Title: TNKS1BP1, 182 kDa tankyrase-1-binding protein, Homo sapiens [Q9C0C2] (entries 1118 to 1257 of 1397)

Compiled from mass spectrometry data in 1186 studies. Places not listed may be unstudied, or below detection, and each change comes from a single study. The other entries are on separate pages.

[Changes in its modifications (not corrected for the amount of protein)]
- S1666 phosphorylation (Q9C0C2): activation for 18 h vs unstimulated [human Jurkat T cells]: 2.2x lower (n=3)
- S1666 phosphorylation (Q9C0C2): FGF4 (1 h) vs untreated [human MCF-7 breast cancer cells]: 3x higher (n=3)
- S1666 phosphorylation (Q9C0C2): cisplatin for 24 h vs untreated, V5-CT45 cells [human OVCAR5 ovarian cancer cells]: 3.4x higher (n=4)
- S1666 phosphorylation (Q9C0C2): LB-100 (4 µM, 12 h) vs untreated [human SW-480 colorectal adenocarcinoma cells]: 2.8x higher (n=4)
- S1666 phosphorylation (Q9C0C2): longdaysin (10 µM, 48 h) vs DMSO [human U2OS cells]: 1.4x lower (n=3)
- S1689 phosphorylation (Q9C0C2): differentiated adipocytes (solvent) vs preadipocytes [differentiated human SGBS adipocytes at day 12 vs human SGBS preadipocytes]: 5.2x higher (n=4)
- S1715 phosphorylation (Q9C0C2): HBSS starvation (1 h) vs fed DMEM [human A549 cells]: 1.6x lower (n=6)
- S1715 phosphorylation (Q9C0C2): 10% serum (10 min) vs untreated [human cardiac myocytes (HCM) in culture]: 2x higher (n=4)
- S1715 phosphorylation (Q9C0C2): 8 days vs 0 min of differentiation [human pluripotent stem cells differentiating into cerebral organoids]: 2.1x lower (n=4)
- S178 phosphorylation (Q9C0C2): 10% serum (10 min) vs untreated [human cardiac myocytes (HCM) in culture]: 1.7x higher (n=4)
- S178 phosphorylation (Q9C0C2): MRTX1257 (24 h) vs DMSO [human NCI-H358 lung cancer cells]: 1.4x lower (n=4)
- S178 phosphorylation (Q9C0C2): long-term estrogen-deprived (LTED) cells in their own estrogen-free medium vs parental cells in normal medium [human MCF7 breast cancer cells]: 3.3x lower (n=3)
- S178 phosphorylation (Q9C0C2): MRTX1257 (24 h) vs DMSO [human MIA PaCa-2 pancreatic cancer cells]: 1.7x lower (n=4)
- S178 phosphorylation (Q9C0C2): copanlisib plus subasumstat (24 h) vs vehicle control (24 h) [human pancreatic ductal adenocarcinoma cells]: 1.6x lower (n=3)
- S178 phosphorylation (Q9C0C2): GLP-1 (100 nM) vs buffer with 10 mM glucose [human pancreatic islets from an organ donor]: 1.6x lower (n=4)
- S178 phosphorylation (Q9C0C2): USP7 inhibitor (2 h) vs untreated [human retinal pigment epithelial cells]: 1.7x higher (n=3)
- S178 phosphorylation (Q9C0C2): USP7 inhibitor (4 h) vs untreated [human retinal pigment epithelial cells]: 2x higher (n=2)
- S178 phosphorylation (Q9C0C2): okadaic acid vs untreated [human retinal pigment epithelial cells]: 2x higher (n=3)
- S178 phosphorylation (Q9C0C2): 2 µM rosiglitazone vs solvent control [differentiated human SGBS adipocytes at day 12]: 1.6x higher (n=4)
- S178 phosphorylation (Q9C0C2): LB-100 (4 µM, 12 h) vs untreated [human SW-480 colorectal adenocarcinoma cells]: 2x higher (n=4)
- S221 phosphorylation (Q9C0C2): HBSS starvation (1 h) vs fed DMEM [human A549 cells]: 3.1x higher (n=6)
- S221 phosphorylation (Q9C0C2): 10% serum (10 min) vs untreated [human BT-474 cells]: 1.8x lower (n=4)
- S221 phosphorylation (Q9C0C2): VEGFA (5 min) vs untreated [human coronary artery endothelial cells in culture]: 3.6x higher (n=4)
- S221 phosphorylation (Q9C0C2): VEGFA (15 min) vs untreated [human coronary artery endothelial cells in culture]: 3.1x higher (n=4)
- S221 phosphorylation (Q9C0C2): 10% serum (10 min) vs untreated [human HaCaT cells]: 1.8x higher (n=4)
- S221 phosphorylation (Q9C0C2): PIM3 overexpression vs control [human liver cancer cells]: 1.7x higher (n=3)
- S221 phosphorylation (Q9C0C2): 10% serum (10 min) vs untreated [human ML-1 cells]: 2.2x higher (n=4)
- S221 phosphorylation (Q9C0C2): brigatinib (2.5 µM, 24 h) vs untreated [human OVCAR-8 ovarian cancer cells]: 4.2x lower (n=3)
- S221 phosphorylation (Q9C0C2): vvDD-IL2 vaccinia virus infection vs mock [human PANC-1 pancreatic carcinoma cells]: 1.4x higher (n=4)
- S221 phosphorylation (Q9C0C2): okadaic acid vs untreated [human retinal pigment epithelial cells]: 1.9x higher (n=3)
- S221 phosphorylation (Q9C0C2): DYRK1B-SFB overexpression (doxycycline, 36 h) vs DYRK1B control line [human RPE1 epithelial cells]: 1.5x higher (n=2)
- S221 phosphorylation (Q9C0C2): 2 µM rosiglitazone vs solvent control [differentiated human SGBS adipocytes at day 12]: 1.6x lower (n=4)
- S221 phosphorylation (Q9C0C2): LB-100 (4 µM, 12 h) vs untreated [human SW-480 colorectal adenocarcinoma cells]: 2.1x higher (n=4)
- S228 phosphorylation (Q9C0C2): 30 min anti-IgM stimulation vs unstimulated, both with DMSO solvent [human BL-2 Burkitt lymphoma cells]: 3.1x higher (n=2)
- S228 phosphorylation (Q9C0C2): 10% serum (10 min) vs untreated [human BT-474 cells]: 1.5x higher (n=4)
- S228 phosphorylation (Q9C0C2): 10% serum (10 min) vs untreated [human cardiac myocytes (HCM) in culture]: 2.5x higher (n=4)
- S228 phosphorylation (Q9C0C2): 10% serum (10 min) vs untreated [human DLD-1 cells]: 3.4x higher (n=4)
- S228 phosphorylation (Q9C0C2): MRTX1257 (24 h) vs DMSO [human NCI-H358 lung cancer cells]: 2.6x lower (n=4)
- S228 phosphorylation (Q9C0C2): MRTX1257 (72 h) vs DMSO [human NCI-H358 lung cancer cells]: 1.7x lower (n=4)
- S228 phosphorylation (Q9C0C2): monkeypox virus infection (12 h) vs mock [human foreskin fibroblast HFF-1 cells]: 3.2x higher (n=5)
- S228 phosphorylation (Q9C0C2): monkeypox virus infection (24 h) vs mock [human foreskin fibroblast HFF-1 cells]: 2.7x higher (n=5)
- S228 phosphorylation (Q9C0C2): EGF 5 nM (10 min) vs unstimulated in LTED cells [human MCF7 breast cancer cells]: 13x higher (n=3)
- S228 phosphorylation (Q9C0C2): EGF 5 nM (10 min) vs unstimulated in TAMR cells [human MCF7 breast cancer cells]: 12x higher (n=3)
- S228 phosphorylation (Q9C0C2): okadaic acid vs untreated [human retinal pigment epithelial cells]: 2.3x higher (n=3)
- S228 phosphorylation (Q9C0C2): LB-100 (4 µM, 12 h) vs untreated [human SW-480 colorectal adenocarcinoma cells]: 1.8x higher (n=4)
- S228 phosphorylation (Q9C0C2): trametinib (1 µM, 2 h) vs DMSO [human WM239a melanoma cells stably expressing BRAF V600E]: 5.7x lower (n=4)
- S228 and/or T239 phosphorylation (Q9C0C2): Salmonella infection (30 min) vs uninfected [human HCT116 cells]: 1.6x higher (n=3)
- S228 and/or T239 phosphorylation (Q9C0C2): Salmonella infection (2 h) vs uninfected [human HCT116 cells]: 3.4x higher (n=3)
- S228 and/or T239 phosphorylation (Q9C0C2): Salmonella infection for 2 h vs 30 min [human HCT116 cells]: 1.9x higher (n=3)
- S237 phosphorylation (Q9C0C2): differentiated adipocytes (solvent) vs preadipocytes [differentiated human SGBS adipocytes at day 12 vs human SGBS preadipocytes]: quantified only in solvent (n=4)
- S244 phosphorylation (Q9C0C2): okadaic acid vs untreated [human retinal pigment epithelial cells]: 6.3x higher (n=3)
- S261 phosphorylation (Q9C0C2): 8 days vs 0 min of differentiation [human pluripotent stem cells differentiating into cerebral organoids]: 1.3x lower (n=4)
- S295 phosphorylation (Q9C0C2): 10% serum (10 min) vs untreated [human HaCaT cells]: 62x lower (n=4)
- S297 phosphorylation (Q9C0C2): hypoxia and glucose deprivation vs normoxia and glucose-replete [human 5637 bladder cancer cells]: 4x lower (n=3)
- S297 phosphorylation (Q9C0C2): 10% serum (10 min) vs untreated [human HaCaT cells]: 97x lower (n=4)
- S297 phosphorylation (Q9C0C2): hypoxia and glucose deprivation vs normoxia and glucose-replete [human T24 bladder cancer cells]: 4.4x lower (n=3)
- S301 phosphorylation (Q9C0C2): 10% serum (10 min) vs untreated [human cardiac myocytes (HCM) in culture]: 39x higher (n=4)
- S353 phosphorylation (Q9C0C2): monkeypox virus infection (24 h) vs mock [human foreskin fibroblast HFF-1 cells]: 2.1x lower (n=5)
- S353 phosphorylation (Q9C0C2): cisplatin for 24 h vs untreated, V5-CT45 cells [human OVCAR5 ovarian cancer cells]: 3.6x higher (n=4)
- S353 phosphorylation (Q9C0C2): 10 µM ALGERNON (72 h) vs untreated [human U251 glioblastoma cells]: 2.1x lower (n=4)
- S368 phosphorylation (Q9C0C2): GLP-1 (100 nM) vs buffer with 10 mM glucose [human pancreatic islets from an organ donor]: 7.4x higher (n=4)
- S368 phosphorylation (Q9C0C2): semaglutide (100 nM) vs buffer with 10 mM glucose [human pancreatic islets from an organ donor]: 7.1x higher (n=4)
- S368 phosphorylation (Q9C0C2): MRTX1257 (24 h) vs DMSO [human SW837 colorectal cancer cells]: 1.3x higher (n=4)
- S369 phosphorylation (Q9C0C2): CT45 siRNA vs control siRNA, untreated [human 59M ovarian cancer cells]: 2.2x lower (n=4)
- S369 phosphorylation (Q9C0C2): MRTX1257 (24 h) vs DMSO [human NCI-H358 lung cancer cells]: 1.5x higher (n=4)
- S429 phosphorylation (Q9C0C2): 10% serum (10 min) vs untreated [human cardiac myocytes (HCM) in culture]: 1.5x lower (n=4)
- S429 phosphorylation (Q9C0C2): orthochromatic stage vs polychromatophilic stage [FACS-sorted erythroid cells from in vitro differentiation of human CD34+ hematopoietic stem and progenitor cells]: 3.3x lower (n=4)
- S429 phosphorylation (Q9C0C2): osimertinib-resistant AZR4 vs sensitive parental, both treated with 50 nM osimertinib for 1 h [human H1975 lung adenocarcinoma cells]: 1.8x higher (n=3)
- S429 phosphorylation (Q9C0C2): 10% serum (10 min) vs untreated [human HaCaT cells]: 1.7x higher (n=4)
- S429 phosphorylation (Q9C0C2): glucagon vs vehicle [human hepatocellular carcinoma cells, phosphopeptide-enriched]: quantified only in glucagon (n=4)
- S429 phosphorylation (Q9C0C2): monkeypox virus infection (12 h) vs mock [human foreskin fibroblast HFF-1 cells]: 3.7x higher (n=5)
- S429 phosphorylation (Q9C0C2): monkeypox virus infection (24 h) vs mock [human foreskin fibroblast HFF-1 cells]: 2x higher (n=5)
- S429 phosphorylation (Q9C0C2): long-term estrogen-deprived (LTED) vs parental, both serum-starved and unstimulated [human MCF7 breast cancer cells]: 4.1x lower (n=3)
- S429 phosphorylation (Q9C0C2): okadaic acid vs untreated [human retinal pigment epithelial cells]: 1.5x lower (n=3)
- S429 phosphorylation (Q9C0C2): DYRK1B-SFB overexpression (doxycycline, 36 h) vs DYRK1B control line [human RPE1 epithelial cells]: 1.4x higher (n=2)
- S429 phosphorylation (Q9C0C2): 2 µM rosiglitazone vs solvent control [differentiated human SGBS adipocytes at day 12]: 2x higher (n=4)
- S429 phosphorylation (Q9C0C2): differentiated adipocytes (solvent) vs preadipocytes [differentiated human SGBS adipocytes at day 12 vs human SGBS preadipocytes]: 4.2x lower (n=4)
- S429 phosphorylation (Q9C0C2): 4 days vs 0 min of differentiation [human pluripotent stem cells differentiating into cerebral organoids]: 2.6x higher (n=4)
- S429 phosphorylation (Q9C0C2): 8 days vs 0 min of differentiation [human pluripotent stem cells differentiating into cerebral organoids]: 1.8x higher (n=4)
- S429 phosphorylation (Q9C0C2): MRTX1257 (24 h) vs DMSO [human SW837 colorectal cancer cells]: 1.4x higher (n=4)
- S429 phosphorylation (Q9C0C2): MRTX1257 (72 h) vs DMSO [human SW837 colorectal cancer cells]: 1.4x higher (n=4)
- S429 phosphorylation (Q9C0C2): longdaysin (10 µM, 48 h) vs DMSO [human U2OS cells]: 1.4x higher (n=3)
- S429 phosphorylation (Q9C0C2): hypertonic shock for 5 min vs untreated control [human WTC11 induced pluripotent stem cells in pluripotency medium]: 4.5x higher (n=4)
- S435 phosphorylation (Q9C0C2): hypoxia and glucose deprivation vs normoxia and glucose-replete [human 5637 bladder cancer cells]: 4.6x lower (n=3)
- S435 phosphorylation (Q9C0C2): RICTOR shRNA vs scrambled shRNA, both after ionizing irradiation [human ACHN kidney cancer cells with RICTOR shRNA vs human ACHN kidney cancer cells with scrambled shRNA]: 2.5x higher (n=4)
- S435 phosphorylation (Q9C0C2): 30 min anti-IgM stimulation vs unstimulated, both with DMSO solvent [human BL-2 Burkitt lymphoma cells]: 1.4x lower (n=2)
- S435 phosphorylation (Q9C0C2): 10% serum (10 min) vs untreated [human cardiac myocytes (HCM) in culture]: 5.5x higher (n=4)
- S435 phosphorylation (Q9C0C2): MRTX1257 (24 h) vs DMSO [human NCI-H358 lung cancer cells]: 1.6x lower (n=4)
- S435 phosphorylation (Q9C0C2): monkeypox virus infection (12 h) vs mock [human foreskin fibroblast HFF-1 cells]: 1.8x higher (n=5)
- S435 phosphorylation (Q9C0C2): MRTX1257 (24 h) vs DMSO [human MIA PaCa-2 pancreatic cancer cells]: 1.7x lower (n=4)
- S435 phosphorylation (Q9C0C2): 10% serum (10 min) vs untreated [human ML-1 cells]: 1.5x higher (n=4)
- S435 phosphorylation (Q9C0C2): cisplatin for 24 h vs untreated, V5-CT45 cells [human OVCAR5 ovarian cancer cells]: 1.6x higher (n=4)
- S435 phosphorylation (Q9C0C2): vvDD-IL2 vaccinia virus infection vs mock [human PANC-1 pancreatic carcinoma cells]: 1.4x lower (n=4)
- S435 phosphorylation (Q9C0C2): USP7 inhibitor (2 h) vs untreated [human retinal pigment epithelial cells]: 1.3x higher (n=3)
- S435 phosphorylation (Q9C0C2): USP7 inhibitor (4 h) vs untreated [human retinal pigment epithelial cells]: 1.3x higher (n=2)
- S435 phosphorylation (Q9C0C2): okadaic acid vs untreated [human retinal pigment epithelial cells]: 2x higher (n=3)
- S435 phosphorylation (Q9C0C2): 2 µM rosiglitazone vs solvent control [differentiated human SGBS adipocytes at day 12]: 1.6x lower (n=4)
- S435 phosphorylation (Q9C0C2): differentiated adipocytes (solvent) vs preadipocytes [differentiated human SGBS adipocytes at day 12 vs human SGBS preadipocytes]: 2.5x higher (n=4)
- S435 phosphorylation (Q9C0C2): 4 days vs 0 min of differentiation [human pluripotent stem cells differentiating into cerebral organoids]: 1.4x lower (n=4)
- S435 phosphorylation (Q9C0C2): 8 days vs 0 min of differentiation [human pluripotent stem cells differentiating into cerebral organoids]: 1.3x lower (n=4)
- S435 phosphorylation (Q9C0C2): 10 µM ALGERNON (72 h) vs untreated [human U251 glioblastoma cells]: 1.8x higher (n=4)
- S437 phosphorylation (Q9C0C2): 10% serum (10 min) vs untreated [human BT-474 cells]: 4.3x lower (n=4)
- S437 phosphorylation (Q9C0C2): 10% serum (10 min) vs untreated [human DLD-1 cells]: 5x lower (n=4)
- S437 phosphorylation (Q9C0C2): 10% serum (10 min) vs untreated [human HaCaT cells]: 2.3x lower (n=4)
- S437 phosphorylation (Q9C0C2): 10% serum (10 min) vs untreated [human ML-1 cells]: 3.6x lower (n=4)
- S437 phosphorylation (Q9C0C2): USP7 inhibitor (2 h) vs untreated [human retinal pigment epithelial cells]: 1.3x higher (n=3)
- S437 phosphorylation (Q9C0C2): USP7 inhibitor (4 h) vs untreated [human retinal pigment epithelial cells]: 1.5x higher (n=2)
- S437 phosphorylation (Q9C0C2): okadaic acid vs untreated [human retinal pigment epithelial cells]: 2.1x higher (n=3)
- S437 phosphorylation (Q9C0C2): DYRK1A(WT)-SFB overexpression vs parental [human RPE-1 retinal pigment epithelial cells]: 2.1x higher (n=4)
- S437 phosphorylation (Q9C0C2): kinase-dead DYRK1A(K188R)-SFB vs wild-type DYRK1A-SFB overexpression [human RPE-1 retinal pigment epithelial cells]: 2.3x lower (n=4)
- S437 phosphorylation (Q9C0C2): 2 µM rosiglitazone vs solvent control [differentiated human SGBS adipocytes at day 12]: 1.8x lower (n=4)
- S446 phosphorylation (Q9C0C2): 10% serum (10 min) vs untreated [human HaCaT cells]: 3.1x higher (n=4)
- S494 phosphorylation (Q9C0C2): CT45 siRNA vs control siRNA, carboplatin [human 59M ovarian cancer cells]: 1.6x lower (n=4)
- S494 phosphorylation (Q9C0C2): 10% serum (10 min) vs untreated [human BT-474 cells]: 2.6x lower (n=4)
- S494 phosphorylation (Q9C0C2): mavacamten vs DMSO control [human cardiac organoids derived from pluripotent stem cells in culture]: quantified only in Mavacamten (n=4)
- S494 phosphorylation (Q9C0C2): 10% serum (10 min) vs untreated [human cardiac myocytes (HCM) in culture]: 1.9x lower (n=4)
- S494 phosphorylation (Q9C0C2): 10% serum (10 min) vs untreated [human DLD-1 cells]: 2.5x lower (n=4)
- S494 phosphorylation (Q9C0C2): 10% serum (10 min) vs untreated [human HaCaT cells]: 1.8x lower (n=4)
- S494 phosphorylation (Q9C0C2): 10% serum (10 min) vs untreated [human HepG2 cells]: 1.6x lower (n=4)
- S494 phosphorylation (Q9C0C2): 10% serum (10 min) vs untreated [human ML-1 cells]: 2x lower (n=4)
- S494 phosphorylation (Q9C0C2): USP7 inhibitor (4 h) vs untreated [human retinal pigment epithelial cells]: 1.3x lower (n=2)
- S494 phosphorylation (Q9C0C2): okadaic acid vs untreated [human retinal pigment epithelial cells]: 1.6x lower (n=3)
- S494 phosphorylation (Q9C0C2): DYRK1A(WT)-SFB overexpression vs parental [human RPE-1 retinal pigment epithelial cells]: 1.5x higher (n=4)
- S494 phosphorylation (Q9C0C2): kinase-dead DYRK1A(K188R)-SFB vs wild-type DYRK1A-SFB overexpression [human RPE-1 retinal pigment epithelial cells]: 1.7x lower (n=4)
- S494 phosphorylation (Q9C0C2): trametinib (1 µM, 2 h) vs DMSO [human WM239a melanoma cells stably expressing BRAF V600E]: 5.3x higher (n=4)
- S498 phosphorylation (Q9C0C2): 10% serum (10 min) vs untreated [human HepG2 cells]: 2.9x lower (n=4)
- S498 phosphorylation (Q9C0C2): 10% serum (10 min) vs untreated [human MIA PaCa-2 cells]: 4.2x lower (n=4)
- S498 phosphorylation (Q9C0C2): okadaic acid vs untreated [human retinal pigment epithelial cells]: 1.7x higher (n=3)
- S498 phosphorylation (Q9C0C2): MRTX1257 (72 h) vs DMSO [human SW837 colorectal cancer cells]: 1.8x higher (n=4)
- S498 phosphorylation (Q9C0C2): trametinib (1 µM, 2 h) vs DMSO [human WM239a melanoma cells stably expressing BRAF V600E]: 2.8x lower (n=4)
- S601 phosphorylation (Q9C0C2): cisplatin for 24 h vs untreated, V5 control cells [human OVCAR5 ovarian cancer cells]: 1.6x lower (n=4)
- S601 phosphorylation (Q9C0C2): cisplatin for 24 h vs untreated, V5-CT45 cells [human OVCAR5 ovarian cancer cells]: 2.3x lower (n=4)
- S601 phosphorylation (Q9C0C2): USP7 inhibitor (2 h) vs untreated [human retinal pigment epithelial cells]: 1.8x higher (n=3)
- S601 phosphorylation (Q9C0C2): USP7 inhibitor (4 h) vs untreated [human retinal pigment epithelial cells]: 2.5x higher (n=2)
- S601 phosphorylation (Q9C0C2): DYRK1B-SFB overexpression (doxycycline, 36 h) vs DYRK1B control line [human RPE1 epithelial cells]: 1.5x higher (n=2)
- S601 phosphorylation (Q9C0C2): DYRK1A(WT)-SFB overexpression vs parental [human RPE-1 retinal pigment epithelial cells]: 2.6x higher (n=4)
- S601 phosphorylation (Q9C0C2): kinase-dead DYRK1A(K188R)-SFB vs wild-type DYRK1A-SFB overexpression [human RPE-1 retinal pigment epithelial cells]: 2x lower (n=4)
- S601 phosphorylation (Q9C0C2): LB-100 (4 µM, 12 h) vs untreated [human SW-480 colorectal adenocarcinoma cells]: 1.5x higher (n=4)
- S672 phosphorylation (Q9C0C2): RICTOR shRNA vs scrambled shRNA, both not irradiated [human ACHN kidney cancer cells with RICTOR shRNA vs human ACHN kidney cancer cells with scrambled shRNA]: 2.5x lower (n=4)
- S672 phosphorylation (Q9C0C2): activation for 18 h vs unstimulated [human Jurkat T cells]: 2.3x lower (n=3)